## PF3D7_1213700 – DNA-directed RNA polymerases I, II, and III subunit RPABC3, Plasmodium falciparum

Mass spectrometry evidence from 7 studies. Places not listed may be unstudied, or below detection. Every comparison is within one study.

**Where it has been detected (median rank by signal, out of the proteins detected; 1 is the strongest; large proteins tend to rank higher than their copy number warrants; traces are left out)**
asexual blood stage (Plasmodium falciparum with Homo sapiens); #600 of 5900 (1 study)
gametocytes; #560 of 4300 (1 study)
stage V gametocytes; #560 of 2300 (1 study)
cultured cells; #810 of 3800 (2 studies, 590 to 1000)
cultured cells (Plasmodium falciparum with Homo sapiens); #1200 of 2600 (1 study)

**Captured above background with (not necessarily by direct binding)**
PF3D7_0306100-GFP pull-down vs control beads — GFP-trap pull-downs from nuclear extract of mixed-stage asexual Plasmodium falciparum 3D7 parasites — 3.5× (n=4)
PfSAMS-GFP-BirA pull-down vs wild-type NF54 control pull-down — streptavidin pull-downs from schizont-stage Plasmodium falciparum NF54 parasites cultured in human erythrocytes — quantified only in PfSAMS BioID (n=3)